## Rattus norvegicus Cops5 – COP9 signalosome complex subunit 5

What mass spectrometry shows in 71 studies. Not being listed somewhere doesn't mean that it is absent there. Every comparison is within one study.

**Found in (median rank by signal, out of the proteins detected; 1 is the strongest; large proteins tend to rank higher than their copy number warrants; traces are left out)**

- spermatids; no. 460 of 4200 (1 study)
- spermatocytes; no. 540 of 4300 (1 study)
- left atrium; no. 640 of 5600 (1 study)
- right atrium; no. 690 of 5700 (1 study)
- left ventricle; no. 700 of 5400 (1 study)
- right ventricle; no. 750 of 5300 (1 study)
- neurointermediate lobe of pituitary; no. 990 of 7400 (2 studies, 860 to 1100)
- cerebral cortex; no. 780 of 3900 (1 study)
- INS-1E cells; no. 1300 of 10000 (1 study)
- PC12 cells; no. 810 of 3700 (2 studies, 530 to 1100)
- RCS cells; no. 780 of 3400 (1 study)
- cultured neuronal cells; no. 1100 of 6300 (1 study)
- medial prefrontal cortex; no. 1000 of 4500 (1 study)
- Sertoli cells; no. 1000 of 4400 (1 study)
- frontal cortex; no. 1200 of 5800 (2 studies, 950 to 1500)
- testis; no. 1100 of 4400 (2 studies, 1000 to 1200)
- primitive heart tube; no. 1500 of 7100 (1 study)
- thymus; no. 1100 of 3800 (1 study)
- heart primordium; no. 1600 of 7200 (1 study)
- nucleus accumbens; no. 1500 of 5900 (2 studies, 1300 to 1600)
- cerebellar white matter; no. 1400 of 4900 (1 study)
- lung; no. 1800 of 7600 (2 studies, 1700 to 1800)
- oligodendrocyte precursor cells; no. 1200 of 3400 (1 study)
- kidney; no. 1800 of 7300 (3 studies, 1700 to 1900)
- glomerulus; no. 1700 of 6200 (1 study)
- hippocampus; no. 1400 of 4400 (9 studies, middle half 1400 to 1600)
- cortical neurons; no. 1300 of 3300 (2 studies, 1200 to 1300)
- cardiomyocytes; no. 1400 of 4000 (3 studies, 1300 to 2200)
- ovary; no. 1100 of 2400 (1 study)
- brain; no. 1400 of 3300 (5 studies, 900 to 1800)
- medial amygdala; no. 1600 of 4500 (1 study)
- cardiomyocyte-neuron co-culture; no. 1200 of 2500 (1 study)
- kidney tubules; no. 1800 of 5900 (1 study)
- heart; no. 1700 of 4400 (7 studies, 1100 to 2400)
- neocortex; no. 1500 of 3300 (1 study)
- bone marrow mesenchymal stromal cells; no. 2200 of 7300 (1 study)
- cardiac fibroblasts; no. 1400 of 2800 (1 study)
- prostate; no. 1600 of 3900 (1 study)
- skeletal muscle; no. 1500 of 3400 (1 study)
- visual cortex; no. 1200 of 1900 (1 study)
- cerebellum molecular layer; no. 1900 of 5100 (1 study)
- astrocytes; no. 1600 of 3700 (1 study)
- liver; no. 1700 of 3900 (6 studies, 1500 to 1900)
- R28 cells; no. 1800 of 4200 (1 study)
- heart left ventricle; no. 1700 of 3300 (4 studies, 930 to 1900)
- cochlea; no. 1300 of 2000 (1 study)
- trigeminal ganglion; no. 2100 of 4800 (1 study)
- spinal cord; no. 2500 of 6700 (2 studies, 1700 to 3400)
- NR8383 cells; no. 2400 of 6000 (1 study)
- submandibular gland; no. 2600 of 4700 (1 study)
- INS-1 cells; no. 3000 of 5000 (1 study)
- atrial cardiomyocytes; no. 3000 of 4400 (1 study)

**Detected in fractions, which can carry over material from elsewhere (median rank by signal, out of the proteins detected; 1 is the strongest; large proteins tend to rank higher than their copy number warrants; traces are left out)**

- INS-1E cells, cytoplasm; no. 750 of 6800 (1 study)
- frontal cortex, synaptosomes; no. 1800 of 6700 (1 study)

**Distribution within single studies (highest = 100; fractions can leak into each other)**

- testis 100, skeletal muscle 51, lung 48, kidney 48
- fractions of INS-1E cells: cytoplasm 100, whole 41, membranes 7, nucleus 4

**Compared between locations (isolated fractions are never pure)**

- Rattus norvegicus; brain vs liver: 2.2× higher (n=3)
- Rattus norvegicus INS-1E cells; cytoplasm vs total lysate: 1.9× higher (n=3)
- Rattus norvegicus INS-1E cells; membrane fraction vs total lysate: 6.8× lower (n=3)
- Rattus norvegicus INS-1E cells; nucleus vs total lysate: 12× lower (n=3)
- Rattus norvegicus; testis vs kidney: 2.1× higher (n=4)
- Rattus norvegicus; testis vs liver: 2.6× higher (n=3)